40S ribosomal protein S26 (rps26), Danio rerio

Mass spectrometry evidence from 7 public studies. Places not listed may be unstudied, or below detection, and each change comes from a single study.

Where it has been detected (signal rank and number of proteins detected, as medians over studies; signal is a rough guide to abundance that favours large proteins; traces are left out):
* endothelial cells: no. 51 of 2000 (1 study)
* PAC2 cells: no. 260 of 6400 (1 study)
* liver: no. 270 of 5200 (1 study)
* larval trunk: no. 300 of 5700 (1 study)
* ventricle: no. 960 of 5000 (1 study)
* atrium: no. 990 of 5300 (1 study)
* heart: no. 700 of 1200 (1 study)
* sperm: no. 2500 of 4700 (1 study)